## XP_001502572.1 (creatine kinase M-type), Equus caballus

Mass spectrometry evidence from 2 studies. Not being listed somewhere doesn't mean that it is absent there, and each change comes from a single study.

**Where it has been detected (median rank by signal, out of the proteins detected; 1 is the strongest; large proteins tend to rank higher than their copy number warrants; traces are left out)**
• gluteal muscle | no. 7 of 310 (1 study)

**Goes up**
• serum of horses | atypical myopathy vs healthy control horses | 21x (n=11)
• serum of horses | atypical myopathy vs co-grazing horses | 55x (n=23)